Salmo salar LOC106612603, Alpha-actinin-4 isoform X1

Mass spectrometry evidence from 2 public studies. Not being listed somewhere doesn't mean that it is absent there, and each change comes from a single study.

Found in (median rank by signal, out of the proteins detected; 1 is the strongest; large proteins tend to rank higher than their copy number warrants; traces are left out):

skin mucus: rank 57 of 860 (1 study)
telencephalon: rank 380 of 9700 (1 study)
pituitary gland: rank 450 of 9400 (1 study)
cerebellum: rank 510 of 9300 (1 study)
optic tectum: rank 590 of 9400 (1 study)
medulla oblongata: rank 660 of 9100 (1 study)